Small heat shock protein IbpA (ibpA), Pseudomonas putida

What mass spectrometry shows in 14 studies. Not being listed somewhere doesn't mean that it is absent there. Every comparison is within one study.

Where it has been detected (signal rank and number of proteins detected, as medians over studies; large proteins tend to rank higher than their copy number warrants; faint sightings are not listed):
cultured cells; rank 650 of 2000 (14 studies, middle half 460 to 900)

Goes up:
p-coumarate added to D-alanine and L-malate vs D-alanine and L-malate alone — engineered Pseudomonas putida KT2440 strain grown in M9 minimal medium — 2.4× (n=3)
isoprenol vs no isoprenol — Pseudomonas putida KT2440 strain HGL0496 cultured in M9 glucose medium — 3× (n=3)
isoprenol vs no isoprenol — Pseudomonas putida KT2440 strain HGL0500 cultured in M9 glucose medium — 2.7× (n=3)
isoprenol vs no isoprenol — Pseudomonas putida KT2440 strain HGL0638 cultured in M9 glucose medium — 1.7× (n=3)
0.5 g/L isoprenol vs glucose — Pseudomonas putida KT2440 wild-type cells carrying plasmid pTE518 — 5.3× (n=2)
1 g/L isoprenol vs glucose — Pseudomonas putida KT2440 wild-type cells carrying plasmid pTE518 — 8.9× (n=2)
2 g/L isoprenol vs glucose — Pseudomonas putida KT2440 wild-type cells carrying plasmid pTE518 — 5.6× (n=2)
CRISPRi of PP_0226, PP_2339, PP_3365 vs control strain — Pseudomonas putida KT2440 cultures — 1.5× (n=3)
CRISPRi of PP_0813, PP_0814, PP_1769 vs control strain — Pseudomonas putida KT2440 isoprenol-producing CRISPRi strains — 1.8× (n=3)

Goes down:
acetate vs glucose as carbon source — Pseudomonas putida KT2440 wild-type strain cultures — 1.9× (n=3)
evolved strain LSM1 vs parental strain JE3692, both in high sugar mixture medium — cells of engineered Pseudomonas putida KT2440 strains — 2.5× (n=4)
48 h vs 8 h in deepwell plates — Pseudomonas putida KT2440 engineered strain 2595 — 3× (n=3)
CRISPRi PP_0368+PP_0751+PP_0812+PP_0815 vs control strain — Pseudomonas putida KT2440 CRISPRi strains engineered for isoprenol production — 1.5× (n=3)
CRISPRi PP_0368+PP_0812+PP_0813+PP_0815 vs control strain — Pseudomonas putida KT2440 CRISPRi strains engineered for isoprenol production — 2.4× (n=3)
CRISPRi PP_0368+PP_0812+PP_0815+PP_2136 vs control strain — Pseudomonas putida KT2440 CRISPRi strains engineered for isoprenol production — 1.8× (n=3)
CRISPRi PP_0751+PP_4191 vs control strain — Pseudomonas putida KT2440 CRISPRi strains engineered for isoprenol production — 2× (n=3); this study has 4 more such comparisons
30 mM NaF vs no NaF in PP_3125 deletion — Pseudomonas putida KT2440 cells in early exponential growth — 2.1× (n=3)
0.2 mM NaF vs no NaF in crcB deletion — Pseudomonas putida KT2440 cells in early exponential growth — 1.9× (n=3)

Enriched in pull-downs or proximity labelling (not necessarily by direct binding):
PQQ2 probe vs native PQQ — Pseudomonas putida KT2440 cells labeled in situ and enriched on streptavidin — quantified only in PQQ2 probe (n=4)
PQQ4 probe vs native PQQ — Pseudomonas putida KT2440 cells labeled in situ and enriched on streptavidin — quantified only in PQQ4 probe (n=4)